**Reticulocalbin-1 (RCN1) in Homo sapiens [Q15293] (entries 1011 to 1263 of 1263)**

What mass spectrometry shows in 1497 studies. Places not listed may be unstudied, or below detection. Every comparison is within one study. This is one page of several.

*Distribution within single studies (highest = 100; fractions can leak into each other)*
BV-173 cells cell surface 100, SUP-B15 cells cell surface 77, TOM-1 cells cell surface 66, SEM cells cell surface 55, down to KOPN-8 cells cell surface 4
BT-20 cells 100, HCC1937 cells 60, T47D cells 41, MDA-MB-415 cells 32, down to MCF7 cells 4
ME-1 cells 100, RS4;11 cells 67, SET-2 cells 64, MM1 cells 56, down to PLB-985 cells 2
RPMI-7951 cells 100, G-361 cells 72, SK-MEL-3 cells 69, A375 cells 53, down to SH-4 cells 41
COR-L24 cells 100, SU.86.86 cells 98, KYSE-270 cells 36, TT cells 21
foreskin fibroblasts 100, 2102Ep cells 51, embryonic stem cells 24
iPSC-derived endothelial cells 100, HUVEC 74, induced pluripotent stem cells 20
SK-N-AS cells 100, HEK293T cells 68, CAL-33 cells 53, Jurkat cells 18
U2OS cells 100, RPE1 cells 65, HCT116 cells 56, HEK293T cells 37
SNU-387 cells 100, SNU-182 cells 49, HuH-6 cells 31, Hep3B cells 30, down to HepG2 cells 9
NCI-H1975 cells 100, A431 cells 60, SK-MEL-147 cells 45, BLM cells 43, down to K562 cells 2
cancer-associated fibroblasts culture medium 100, colorectal cancer cell lines culture medium 70, pancreatic cancer cell lines culture medium 35, lung cancer cell lines culture medium 31
SW1990 cells 100, AsPC-1 cells 63, Panc 10.05 cells 45, HPAC cells 41, down to MIA PaCa-2 cells 20
U2OS cells 100, GAMG cells 91, A549 cells 87, LNCaP cells 73, down to Jurkat cells 7
SNU-387 cells 100, SNU-182 cells 49, PH5CH-LTm cells 34, Huh-6 cells 31, down to HepG2 cells 9
NLF cells 100, SH-SY5Y cells 35
GIN31 cells membranes 100, GIN28 cells membranes 89, astrocytes membranes 39, GIN8 cells membranes 31
pancreatic stellate cells 100, PANC-1 and stellate cell co-culture 36, PANC-1 cells 26
pancreatic stellate cells 100, PANC-1 and stellate cell co-culture 59, PANC-1 cells 43
KURAMOCHI cells 100, OVSAHO cells 87, CaOV3 cells 85, NIH:OVCAR-3 cells 83, down to ES-2 cells 44
fractions of neural stem cells: whole 100, cytosol 95, nucleus 40
NOMO-1 cells 100, MOLM-16 cells 72, K562 cells 27
BT-549 cells 100, MDA-MB-231 cells 75, MCF10A cells 49
fractions of HEK293T cells: REEP5-positive ER membrane vesicles 100, microsomes 15, whole 7
fractions of HEK293T cells: SEC61b-positive ER membrane vesicles 100, microsomes 18, whole 8
fractions of MDA-MB-231 cells: large extracellular vesicles 100, motile vesicles 93, blebbisomes 66, small extracellular vesicles 6

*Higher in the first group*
6 Gy irradiation (48 h) vs untreated, in PBRM1 knockout cells — human 1BR3-hTERT immortalized fibroblasts — 1.7× (n=2)
PeS-9 (4 µM, 48 h) vs DMSO vehicle — human 22Rv1 prostate cancer cells — 2.1× (n=3)
PTGES3 CRISPRi knockdown vs control sgRNA — human 22Rv1 prostate cancer cells expressing CRISPRi — 1.8× (n=3)
gemcitabine (20 nM, 24 h) vs untreated — human A375 melanoma cells — 1.6× (n=3)
vemurafenib (24 h) vs untreated — human A375 melanoma cells — 1.9× (n=3)
CR-1-31-B (10 nM, 36 h) vs DMSO — human A375 melanoma cells — 1.6× (n=4)
PR8 wild-type influenza A virus infection vs mock — human A549 cells — 1.5× (n=6)
doxycycline-induced EWSR1-FLI1 knockdown vs untreated — human A673 Ewing sarcoma cells with doxycycline-inducible EWSR1-FLI1 shRNA — 3.1× (n=3)
TGS1 knockdown vs control shRNA — human acute myeloid leukaemia cells — 1.6× (n=3)
Crohn's disease affected area vs control — ascending colon biopsies from pediatric patients — 1.9× (n=32)
ulcerative colitis affected area vs control — ascending colon biopsies from pediatric patients — 1.6× (n=30)
SARS-CoV-2 infection vs mock — primary human brain astrocytes cultured from healthy cortical tissue — 1.9× (n=3)
HIV-1 and SARS-CoV-2 co-infection vs mock — primary human brain astrocytes cultured from healthy cortical tissue — 1.9× (n=3)
EBV infection (2 days) vs uninfected — primary B cells isolated from human peripheral blood and cultured — 1.7× (n=3)
EBV infection (4 days) vs uninfected — primary B cells isolated from human peripheral blood and cultured — 1.9× (n=3)
EBV infection (7 days) vs uninfected — primary B cells isolated from human peripheral blood and cultured — 2.3× (n=3)
EBV infection (14 days) vs uninfected — primary B cells isolated from human peripheral blood and cultured — 3.5× (n=3)
EBV infection (28 days) vs uninfected — primary B cells isolated from human peripheral blood and cultured — 3.4× (n=3)
24 h after induction vs uninduced, both DMSO vehicle — chromatin fraction of human BLaER1 cells — 2× (n=3)
BT-549 triple-negative breast cancer cells vs non-tumorigenic MCF-10A cells — human BT-549 breast cancer cells vs human MCF-10A breast epithelial cells — 2.1× (n=9)
day 25 vs day 0 of differentiation — human cerebral organoids derived from stem cells — 1.8× (n=4)
day 43 vs day 0 of differentiation — human cerebral organoids derived from stem cells — 1.6× (n=4)
day 70 vs day 0 of differentiation — human cerebral organoids derived from stem cells — 1.4× (n=4)
primary colorectal cancer tumour vs normal colon tissue — formalin-fixed paraffin-embedded tissue from colorectal cancer patients — 1.5× (n=16)
colorectal cancer tumor vs adjacent normal tissue — colon tissue from colorectal cancer patients — 1.6× (n=45)
colorectal adenocarcinoma vs matched benign colonic mucosa — colorectal adenocarcinoma tissue of colorectal cancer patients vs colonic mucosa of colorectal cancer patients — 1.6× (n=15)
Torin plus ATR inhibitor vs Torin alone — cultured human cells (FamC set) — 1.4× (n=4)
STM METTL3 inhibitor vs DMSO — cultured human cells — 1.5× (n=4)
embryoid bodies vs iPSCs — embryoid bodies differentiated from human hi12 iPSCs vs human hi12 induced pluripotent stem cells — 2× (n=3)
embryoid body differentiation vs undifferentiated stem cells — embryoid bodies differentiated from human H9 embryonic stem cells vs human H9 embryonic stem cells — 1.7× (n=3)
embryoid body differentiation vs undifferentiated stem cells — embryoid bodies differentiated from human HS980 embryonic stem cells vs human HS980 embryonic stem cells — 1.4× (n=3)
DRESS vs healthy skin — pan-cytokeratin-positive keratinocytes laser-microdissected from FFPE skin biopsies of people — 1.6× (n=5)
Barrett's esophagus vs normal esophagus — esophageal biopsies from humans — 1.9× (n=5)
doxycycline-induced EWSR1-FLI1 knockdown vs untreated — human EW-22 Ewing sarcoma cells with doxycycline-inducible EWSR1-FLI1 shRNA — 1.5× (n=3)
doxycycline-induced EWSR1-ERG knockdown vs untreated — human EW-3 Ewing sarcoma cells with doxycycline-inducible EWSR1-ERG shRNA — 1.6× (n=3)
HSV-1 infection 48 h vs 0 h — human gingival fibroblasts cultured in vitro — 1.6× (n=3)
USP18 knockout vs wild type, both treated with IFN — human HAP1 cells — 1.7× (n=3)
IFNα2a vs untreated, in USP18 knockout — human HAP1 cells — 2× (n=3)
chronic heat stress 39 °C for 1 day vs 37 °C, wild type — human HEK293T cells — 1.6× (n=3)
chronic heat stress 39 °C for 4 days vs 37 °C, Hsp90α knockout — human HEK293T cells — 1.7× (n=3)
day 12 of hepatogenic differentiation vs day 0 undifferentiated — human induced pluripotent stem cells undergoing hepatogenic differentiation — 2.4× (n=4)
day 12 of HC3X differentiation vs day 0 undifferentiated — human induced pluripotent stem cells undergoing hepatogenic differentiation — 2.1× (n=4)
day 20 of HC3X differentiation vs day 0 undifferentiated — human induced pluripotent stem cells undergoing hepatogenic differentiation — 2× (n=4)
vaccinia virus infection (18 h) vs mock — human HFFF-TERT fibroblasts, cell-surface glycoprotein enrichment — 2.2× (n=2)
25 µM mitragynine (24 h) vs DMSO vehicle — human HT-29 colorectal adenocarcinoma cells — 1.7× (n=5)
ionizing radiation-induced senescence vs proliferating cells — human hTERT RPE-1 retinal pigment epithelial cells — 2× (n=4)
dengue virus 2 infection vs mock, in empty-vector control cells — human Huh7.5 hepatoma cells transduced with lentivirus — 2.9× (n=5)
replicative senescent vs proliferative — NP-40-insoluble fraction of human IMR90 lung fibroblasts — 1.8× (n=4)
DMAG-17 (3 days) vs untreated — proliferative early-passage human IMR90 lung fibroblasts — 1.5× (n=3)
serum starvation (0.01% FBS, 1 day) vs complete medium — proliferative early-passage human IMR90 lung fibroblasts — 2× (n=3)
induced hepatocytes vs iPSCs, both control — induced hepatocytes differentiated from human iPSCs in culture vs human induced pluripotent stem cells — 2.4× (n=5)
day 1 vs day 0 of neuronal differentiation — H9 human embryonic stem cells differentiating into induced neurons by NGN2 induction — 2× (n=2)
day 2 vs day 0 of neuronal differentiation — H9 human embryonic stem cells differentiating into induced neurons by NGN2 induction — 3.2× (n=2)
day 4 vs day 0 of neuronal differentiation — H9 human embryonic stem cells differentiating into induced neurons by NGN2 induction — 3.4× (n=2)
day 6 vs day 0 of neuronal differentiation — H9 human embryonic stem cells differentiating into induced neurons by NGN2 induction — 3.6× (n=2); this study has 3 more such comparisons
ATG12 knockout vs wild type — human H9 embryonic stem cell-derived induced neurons at day 20 of differentiation — 1.7× (n=4)
penta ER-phagy receptor knockout vs wild type — human H9 embryonic stem cell-derived induced neurons at day 20 of differentiation — 1.4× (n=4)
JC polyomavirus infection (day 21) vs mock infection — small extracellular vesicles from the supernatant of human iPSC-derived astrocytes — 1.5× (n=4)
pro-fibrotic conditions (no bFGF, higher seeding density) vs control (bFGF) — decellularized extracellular matrix deposited by iPSC-derived cardiac fibroblasts — 2× (n=3)
iPSC-derived endothelial cells (day 21) vs undifferentiated iPSCs — human iPSC-derived endothelial cells vs human induced pluripotent stem cells — 4.9× (n=3)
day 17 of differentiation vs day 0 — human induced pluripotent stem cells differentiated into keratinocytes in culture — 2× (n=5)
IFNγ plus LPS (48 h) vs untreated — macrophages differentiated from human induced pluripotent stem cells — 1.7× (n=3)
day 3 of neuronal differentiation vs undifferentiated iPSCs — human KOLF2.1J iPSCs differentiated into neurons in culture — 2.5× (n=5)
day 10 of neuronal differentiation vs undifferentiated iPSCs — human KOLF2.1J iPSCs differentiated into neurons in culture — 1.8× (n=5)
day 1 vs day 0 of doxycycline-induced NGN3 differentiation — human NGN3-inducible iPSC-derived neurons (NGN3m line) differentiated in culture — 2× (n=3)
day 3 vs day 0 of doxycycline-induced NGN3 differentiation — human NGN3-inducible iPSC-derived neurons (NGN3m line) differentiated in culture — 3.7× (n=3)
day 5 vs day 0 of doxycycline-induced NGN3 differentiation — human NGN3-inducible iPSC-derived neurons (NGN3m line) differentiated in culture — 3.7× (n=3)
day 7 of differentiation vs day 0 iPSCs — human Ff-I01 iPSCs differentiated into hepatocyte-like cells in 2D culture — 1.7× (n=3)
day 9 of differentiation vs day 0 iPSCs — human Ff-I01 iPSCs differentiated into hepatocyte-like cells in 2D culture — 1.7× (n=3)
day 13 of differentiation vs day 0 iPSCs — human Ff-I01 iPSCs differentiated into hepatocyte-like cells in 2D culture — 2.1× (n=3)
day 17 of differentiation vs day 0 iPSCs — human Ff-I01 iPSCs differentiated into hepatocyte-like cells in 2D culture — 3.7× (n=2)
day 21 of differentiation vs day 0 iPSCs — human Ff-I01 iPSCs differentiated into hepatocyte-like cells in 2D culture — 3.1× (n=3)
CTL019 CAR-T cells (3 days) vs no CAR-T cells, non-targeting control — human JeKo-1 mantle cell lymphoma cells with CRISPR activation — 2× (n=3)
pitavastatin (24 h) vs DMSO, in BRAF-inhibitor resistant cells — human K029A melanoma cells — 1.3× (n=3)
day 34 vs day 22 of differentiation — kidney organoids differentiated from human induced pluripotent stem cells — 1.8× (n=3)
LNCaP prostate cancer cells vs benign RWPE-1 cells, both in MEM — human LNCaP prostate cancer cells vs human RWPE-1 benign prostate epithelial cells — 1.5× (n=3)
compound T (48 h) vs DMSO — human LNCaP cells — 1.9× (n=3)
lung adenocarcinoma vs matched adjacent normal lung — surgically resected lung tissue from lung adenocarcinoma patients — 1.7× (n=22)
M1 macrophages vs monocytes — monocyte-derived myeloid cells from healthy human blood donors vs monocytes from healthy human blood donors — 3× (n=3)
TGF-β1 (10 days) vs untreated — human MCF10A cells — 1.6× (n=2)
co-culture with neural progenitor cells vs spheroids alone — human MCF-7 breast cancer cells FACS-sorted from 3D spheroids — 1.8× (n=4)
palbociclib (7 days) vs DMSO, in serum-containing medium — human MDA-MB-231 breast cancer cells — 1.9× (n=2)
palbociclib (7 days) vs DMSO, serum-free medium for the last 24 h — human MDA-MB-231 breast cancer cells — 2× (n=3)
palbociclib (7 days) vs DMSO — serum-free culture medium of human MDA-MB-231 breast cancer cells — 1.3× (n=3)
MDA-MB-231 triple-negative breast cancer cells vs non-tumorigenic MCF-10A cells — human MDA-MB-231 breast cancer cells vs human MCF-10A breast epithelial cells — 1.5× (n=9)
doxycycline-induced EWSR1-FLI1 knockdown vs untreated — human MHH-ES-1 Ewing sarcoma cells with doxycycline-inducible EWSR1-FLI1 shRNA — 1.9× (n=3)
JPH203 vs untreated — human MIA PaCa-2 pancreatic cancer cells — 1.4× (n=3)
E14 (1 µM, 18 h) vs DMSO — human MM.1S multiple myeloma cells — 1.9× (n=4)
M1 polarization (LPS + IFN-gamma) vs M2 polarization (IL-4 + IL-13) — in vitro polarized macrophages derived from blood monocytes of healthy donors — 2.5× (n=3)
IFN-γ (48 h) vs no IFN-γ, both with negative control siRNA — human NCI-H1944 lung adenocarcinoma cells — 1.4× (n=3)
IFN-γ (48 h) vs no IFN-γ, both with PTP4A1 siRNA — human NCI-H1944 lung adenocarcinoma cells — 1.3× (n=3)
neural progenitor cells vs pluripotent stem cells — neural progenitor cells differentiated from human induced pluripotent stem cells vs human induced pluripotent stem cells — 3.6× (n=6)
day 21 neural stem cells vs day 0 iPSCs — 3D neural stem cell spheroids derived from human SBAD2 iPSCs by neural induction vs human SBAD2 induced pluripotent stem cells — 3× (n=5)
EZH2 inhibitor vs DMSO — human OCI-Ly8 diffuse large B cell lymphoma cells — 1.5× (n=4)
DOT1L inhibitor plus EZH2 inhibitor vs DMSO — human OCI-Ly8 diffuse large B cell lymphoma cells — 1.7× (n=4)
BCL2 inhibitor (72 h) vs DMSO — human high-grade serous ovarian cancer cells — 1.7× (n=3)
pancreatoblastoma vs normal — formalin-fixed paraffin-embedded pancreas tissue from people — 3.6× (n=9)
pancreatic ductal adenocarcinoma vs normal — formalin-fixed paraffin-embedded pancreas tissue from people — 2.8× (n=9)
JWJ-01-306 (5 days) vs DMSO — human pancreatic ductal adenocarcinoma cells — 1.6× (n=3)
day 59 duct-like organoids vs day 13 pancreatic progenitors — pancreatic cells differentiated in vitro from human embryonic stem cell line HUES8 — 1.4× (n=3)
5 uM brequinar (24 h) vs DMSO — human PaTu-8988T pancreatic cancer cells — 1.8× (n=3)
long-term zinc treatment vs untreated — human PC-3 prostate cancer cells — 1.6× (n=3)
doxycycline-induced EWSR1-FLI1 knockdown vs untreated — human POE Ewing sarcoma cells with doxycycline-inducible EWSR1-FLI1 shRNA — 1.6× (n=3)
day 8 vs day 0 of neuronal induction, 2D culture — human ReNcell neural stem cells differentiated into neurons — 1.5× (n=2)
day 18 vs day 0 of neuronal induction, 2D culture — human ReNcell neural stem cells differentiated into neurons — 1.3× (n=2)
palbociclib 6 days vs 2 days — human RPE1 cells arrested in G1 with palbociclib — 1.6× (n=3)
rosiglitazone vs DMSO (8 days) — in vitro differentiated human SGBS adipocytes — 1.8× (n=3)
10 µM TBBPS vs DMSO (8 days) — in vitro differentiated human SGBS adipocytes — 2.1× (n=4)
FT671 vs DMSO, undifferentiated — human SH-SY5Y neuroblastoma cells — 1.6× (n=3)
differentiation for 10 days vs undifferentiated, wild type — human SH-SY5Y neuroblastoma cells — 3.8× (n=3)
PRDX6 knockout vs wild type — human SNU475 hepatocarcinoma cells — quantified only in PRDX6 knockout (n=4)
4 days vs 0 min of differentiation — human pluripotent stem cells differentiating into cerebral organoids — 1.6× (n=4)
8 days vs 0 min of differentiation — human pluripotent stem cells differentiating into cerebral organoids — 1.8× (n=4)
FB23-2 (8 µM, 24 h) vs DMSO — patient-derived SU-DIPGXIII diffuse midline glioma cells — 2.4× (n=3)
oxaliplatin vs untreated, both with scramble siRNA — human SW620 colorectal cancer cells — 2.6× (n=3)
oxaliplatin vs untreated, both with OGT knockdown — human SW620 colorectal cancer cells — 3.1× (n=3)
Semliki Forest virus infection vs mock — human THP-1 cells — 1.8× (n=4)
MVA infection (12 h) vs mock-infected (12 h) — PMA-differentiated human THP-1 macrophages — 1.4× (n=2)
MVA infection with cytosine arabinoside (12 h) vs mock-infected (12 h) — PMA-differentiated human THP-1 macrophages — 1.3× (n=2)
M1 polarisation (IFN-γ and LPS) vs unpolarised M0 — serum-free conditioned medium from PMA-differentiated human THP-1 macrophages — quantified only in M1 (n=3)
PMA-differentiated M0 macrophages vs undifferentiated THP-1 monocytes — PMA-differentiated human THP-1 macrophages vs human THP-1 cells — 2.1× (n=3)
temozolomide for 6 days vs untreated — human U251 glioblastoma cells under continuous temozolomide treatment — 1.5× (n=5)
DON plus prostratin vs untreated — human U937 promonocytic cells — 1.3× (n=3)
CKD stage 3 vs healthy controls — urine of adult people — 28× (n=6)
CKD stage 5 vs healthy controls — urine of adult people — 9.1× (n=6)
RAD23B siRNA vs non-targeting control siRNA, in etoposide-induced senescent cells — human WI-38 fibroblasts made senescent by etoposide treatment — 1.6× (n=4)

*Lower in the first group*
22Rv1 prostate cancer cells vs benign RWPE-1 cells, both in MEM — human 22Rv1 prostate cancer cells vs human RWPE-1 benign prostate epithelial cells — 1.5× (n=3)
adrenocortical tumour vs normal adrenal tissue — adrenal gland tissue from children — 1.6× (n=32)
about 26 weeks vs about 20 weeks of gestation — albumin-depleted amniotic fluid from pregnant women — 1.4× (n=7)
about 31-33 weeks vs about 20 weeks of gestation — albumin-depleted amniotic fluid from pregnant women — 1.7× (n=7)
CHIR99021 vs untreated — concentrated conditioned medium of human bone marrow-derived multipotent stromal cells cultured in serum-free medium — 1.6× (n=4)
neurons vs neural progenitor cells — cortical neurons differentiated from human induced pluripotent stem cells vs neural progenitor cells differentiated from human induced pluripotent stem cells — 2.5× (n=6)
cortical organoids (IDMA medium) vs undifferentiated iPSCs — 10-week cortical organoids differentiated from human induced pluripotent stem cells vs human induced pluripotent stem cells (UCLiOO017-A-1 line) — 2.1× (n=3)
cortical organoids (BrainPhys medium) vs undifferentiated iPSCs — 10-week cortical organoids differentiated from human induced pluripotent stem cells vs human induced pluripotent stem cells (UCLiOO017-A-1 line) — 2.9× (n=3)
Torin vs DMSO — cultured human cells (FamC set) — 1.4× (n=4)
P2 + P5 peptides vs untreated — secreted proteins in serum-free culture supernatant of primary human dermal fibroblasts — 2.5× (n=3)
30 days of differentiation vs undifferentiated stem cells — human neocortex-derived neuroepithelial stem cell cultures — 2.6× (n=3)
60 days of differentiation vs undifferentiated stem cells — human neocortex-derived neuroepithelial stem cell cultures — 1.9× (n=3)
90 days of differentiation vs undifferentiated stem cells — human neocortex-derived neuroepithelial stem cell cultures — 2.1× (n=3)
120 days of differentiation vs undifferentiated stem cells — human neocortex-derived neuroepithelial stem cell cultures — 2.7× (n=2)
DAP5 shRNA knockdown vs non-targeting shRNA — human H9 embryonic stem cells grown on Matrigel after passage on mouse feeder fibroblasts — 2× (n=4)
filaggrin shRNA knockdown vs scrambled shRNA control — human HaCaT keratinocyte cells transduced with lentiviral shRNA — 1.5× (n=4)
POMGNT1 knockout vs wild type — human HEK293T cells — 2.5× (n=5)
MG132 vs DMSO in complete medium — human HEK293T cells — 1.6× (n=4)
MLN4924 vs DMSO in complete medium — human HEK293T cells — 1.5× (n=4)
MG132 vs DMSO in cysteine-free medium — human HEK293T cells — 1.7× (n=4)
PRMT6 knockout vs wild type — human HepG2 cells — 1.5× (n=3)
PRMT6 knockout vs none, both in JMJD5 knockout cells — human HepG2 cells — 1.9× (n=3)
Ngn2-induced neurons (18 days) vs hiPSCs — human hiPSC-derived Ngn2-induced neurons vs human hiPSCs — 1.7× (n=2)
day 15 vs day 9 of differentiation — human iPSC-derived NGN2-induced glial-free excitatory neurons (igNeurons) differentiated from iPSCs — 2× (n=3)
day 40 neurons vs undifferentiated iPSCs — human iPSC-derived NGN2-induced glial-free excitatory neurons (igNeurons) differentiated from iPSCs — 1.7× (n=3)
iPSC 201B7 vs parental dermal fibroblasts — human induced pluripotent stem cells 201B7 vs human dermal fibroblasts HDF1388 in culture — 4.6× (n=3)
ML792 (400 nM, 48 h) vs DMSO vehicle — human ChiPS4 induced pluripotent stem cells — 1.7× (n=4)
day 60 vs day 5 of maturation, cTnC D65A mutant — human iPSC-derived cardiomyocytes — 1.8× (n=3)
passage 0 vs day 17 of differentiation — human induced pluripotent stem cells differentiated into keratinocytes in culture — 2.3× (n=5)
chronic BRAF-inhibitor resistant vs parental, both DMSO-treated — human K029A melanoma cells — 3.1× (n=3)
imatinib-resistant ImR vs parental K562, both drug-free — human K562 chronic myeloid leukemia cells and their imatinib-resistant derivative ImR — 1.8× (n=4)
differentiation day 3 (72 h) vs proliferating myoblasts (day -1) — immortalized human KM155C25 skeletal muscle satellite cells — 1.5× (n=3)
differentiation day 4 (96 h) vs proliferating myoblasts (day -1) — immortalized human KM155C25 skeletal muscle satellite cells — 1.5× (n=3)
hepatocellular carcinoma tumor vs adjacent non-tumor tissue — liver tissue from patients with hepatocellular carcinoma — 1.6× (n=124)
CL1-5 cell line vs CL1-0 cell line — membrane proteins from human lung adenocarcinoma cell lines — 2.2× (n=3)
long-term estrogen-deprived (LTED) vs parental, both serum-starved and unstimulated — human MCF7 breast cancer cells — 3.6× (n=3)
long-term estrogen-deprived (LTED) cells in their own estrogen-free medium vs parental cells in normal medium — human MCF7 breast cancer cells — 4.9× (n=3)
long-term estrogen deprivation vs parental regular medium — human MCF7 breast cancer cells — 4.6× (n=3)
formalin-fixed paraffin-embedded vs fresh frozen preservation — WHO grade I meningioma tumour tissue from patients — 1.6× (n=8)
TA shRNA knockdown vs wild type (10 days) — human MKL-1 Merkel cell carcinoma cells — 2.3× (n=3)
M2a (M-CSF, then IL-4 and IL-13) vs M1 (GM-CSF, then LPS and IFN-γ) — primary human monocyte-derived macrophages differentiated in vitro from blood CD14+ monocytes — 12× (n=4)
M2c (M-CSF, then IL-10) vs M1 (GM-CSF, then LPS and IFN-γ) — primary human monocyte-derived macrophages differentiated in vitro from blood CD14+ monocytes — 11× (n=4)
IGF1 supplementation vs none, day 3 of differentiation — primary human myotubes differentiated in culture from skeletal muscle myoblasts in serum-free medium — 1.7× (n=4)
day 120 vs day 40 in hSYN1::dTomato+ neurons — hSYN1::dTomato-positive cells FACS-sorted from telencephalic organoids grown from human H9 dual reporter stem cells — 1.4× (n=3)
cisplatin-induced drug-resistant cells vs parental — single human PC3 prostate cancer cells — 2.1× (n=72)
retinoic acid (7 days) vs vehicle — human SH-SY5Y neuroblastoma cells — 1.5× (n=3)
differentiated vs undifferentiated, wild type — human SH-SY5Y neuroblastoma cells — 2.4× (n=3)
2 days after wounding vs 1 day after wounding — full-thickness skin biopsies from leg wounds of healthy older adults — 1.6× (n=14)
7 days after wounding vs 1 day after wounding — full-thickness skin biopsies from leg wounds of healthy older adults — 1.6× (n=14)
periprosthetic joint infection vs non-infectious arthroplasty failure — sonicate fluid from arthroplasty components removed at revision surgery from people — 1.7× (n=24)
BAP1 overexpression vs control, after syncytiotrophoblast differentiation — syncytiotrophoblasts differentiated in culture from human trophoblast stem cells — 1.6× (n=3)
day 60 vs day 40 — intact dorsal forebrain-enriched telencephalic organoids grown from human H9 embryonic stem cells — 1.3× (n=3)
day 90 vs day 60 — intact dorsal forebrain-enriched telencephalic organoids grown from human H9 embryonic stem cells — 1.4× (n=3)
TNF plus cycloheximide (24 h) vs before treatment — culture supernatant of human THP-1 cells — 2.6× (n=4)
type B3 thymoma vs type A thymoma — human thymus tissue — 3.7× (n=5)

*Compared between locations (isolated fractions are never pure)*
embryonal carcinoma cells vs foreskin fibroblasts — Homo sapiens — 1.8× lower (n=3)
anion exchange early peak vs protein extract — guanidine-HCl extracts of thoracic aortic aneurysm tissue from patients — 6.9× higher (n=3)
anion exchange late peak vs early peak — guanidine-HCl extracts of thoracic aortic aneurysm tissue from patients — 10× lower (n=3)
heparin cation exchange peak vs protein extract — guanidine-HCl extracts of thoracic aortic aneurysm tissue from patients — quantified only in Protein extract (n=4)
density fraction 4 (endo-lysosomal-enriched EVs) vs fraction 1 (plasma membrane-enriched EVs) — extracellular vesicles isolated by density gradient from postmortem brain tissue of individuals with Alzheimer's disease — 2.4× higher (n=8)
density fraction 7 (mitochondria-enriched EVs) vs fraction 4 (endo-lysosomal-enriched EVs) — extracellular vesicles isolated by density gradient from postmortem brain tissue of individuals with Alzheimer's disease — 1.6× higher (n=8)
immune-enriched vs tumor-enriched cellular neighborhood — archival FFPE triple-negative breast cancer tissue, laser-microdissected cellular neighborhoods — 2× lower (n=4)
CAF secretome vs colorectal cancer cell secretome — Homo sapiens culture medium — 1.4× higher (n=9)
membrane/organelle fraction vs cytosol, resting cells — Homo sapiens CD4+ T cells — 2.8× higher (n=3)
cortical plate vs ventricular zone — microdissected layers of human developing neocortex — 12× lower (n=4, technical repeats)
nucleus vs cytoplasm in mock-infected cells — Homo sapiens cultured cells — 22× lower (n=4)
cultured fibroblasts vs cultured keratinocytes — Homo sapiens — 7× higher (n=5)
supermeres vs extracellular vesicle pellet, 2D culture — conditioned medium of human DiFi colorectal cancer cells — quantified only in Supermere 2D (n=3)
embryonic stem cells vs foreskin fibroblasts — Homo sapiens — 4.1× lower (n=3)
FOXJ1-positive vs FOXJ1-negative epithelium — laser-microdissected epithelial cells from human fallopian tube lesions and high-grade serous carcinoma — 1.5× lower (n=25)
fibroblasts vs embryonic stem cells — Homo sapiens — 2.4× higher (n=3)
fibroblastic foci vs IPF alveoli — laser-capture microdissected formalin-fixed lung tissue from humans — 1.6× higher (n=12)
fibroblasts vs iPSCs — Homo sapiens — 3.7× higher (n=3)
foreskin fibroblasts vs H9 embryonic stem cells — Homo sapiens — 1.6× higher (n=3)
foreskin fibroblasts vs HS980 embryonic stem cells — Homo sapiens — 2.1× higher (n=3)
nuclear vs cytoplasmic fraction, mock-infected — Homo sapiens foreskin fibroblasts — 6.7× lower (n=3)
yellow vs red HAVOC partition — FFPE IDH-wild-type glioblastoma tissue sections — 3.1× higher (n=3)
plasma membrane vs crude membrane in HBMEC/ciB cells — Homo sapiens HBMEC/ciB cells — 1.6× lower (n=3)
HBMEC/ciB vs hCMEC/D3 plasma membrane — Homo sapiens plasma membrane — 1.5× higher (n=3)
plasma membrane vs crude membrane in hCMEC/D3 cells — Homo sapiens hCMEC/D3 cells — 1.7× lower (n=3)
immortalized HCMEC/D3 cells vs primary HBMVEC — Homo sapiens — 2.8× lower (n=3)
nuclear fraction vs cytoplasmic fraction — Homo sapiens HEK293F cells — 5.5× lower (n=4)
microsomes vs cell lysate — human HEK293T cells expressing cleavable epitope-tagged REEP5 — 2.3× higher (n=3)
HepG2 cells vs PH5CH hepatocytes — Homo sapiens — 2.1× lower (n=3)
HT-29 cells vs iPSCs — Homo sapiens — 2.3× lower (n=3)
Huh-7 Lunet hepatoma cells vs HEK293 cells — Homo sapiens — 2.6× lower (n=4)
HUVECs vs iPSCs — Homo sapiens — 3.2× higher (n=3)
liver sinusoidal endothelial cells vs hepatocytes — Homo sapiens — 1.7× lower (n=3)
MCF-7 vs HEK293 cells — Homo sapiens — 50× lower (n=3)
MoVes vs small EVs — extracellular vesicles from human MDA-MB-231 breast cancer cells — 15× higher (n=3)
nucleus vs whole cell input — human neural stem cells — 2.5× lower (n=4)
nucleus vs cytosol — human neural stem cells — 2.4× lower (n=4)
hSYN1::dTomato+ neurons vs SOX2::EGFP+ progenitors at day 40 — Homo sapiens — 2.3× lower (n=3)
hSYN1::dTomato+ neurons vs SOX2::EGFP+ progenitors at day 60 — Homo sapiens — 2.3× lower (n=3)
hSYN1::dTomato+ neurons vs SOX2::EGFP+ progenitors at day 90 — Homo sapiens — 2.1× lower (n=3)
hSYN1::dTomato+ neurons vs SOX2::EGFP+ progenitors at day 120 — Homo sapiens — 1.7× lower (n=3)
islets vs exocrine tissue, non-pregnant — Homo sapiens — 2.2× higher (n=6)

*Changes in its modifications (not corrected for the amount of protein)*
S55 phosphorylation (Q15293): LB-100 (4 µM, 12 h) vs untreated — human SW-480 colorectal adenocarcinoma cells — 2.1× higher (n=4)
S80 phosphorylation (Q15293): 2 µM rosiglitazone vs solvent control — differentiated human SGBS adipocytes at day 12 — 3.9× lower (n=4)
S80 phosphorylation (Q15293): differentiated adipocytes (solvent) vs preadipocytes — differentiated human SGBS adipocytes at day 12 vs human SGBS preadipocytes — 2× higher (n=4)
T76 phosphorylation (Q15293): vvDD-IL2 vaccinia virus infection vs mock — human PANC-1 pancreatic carcinoma cells — 2× higher (n=4)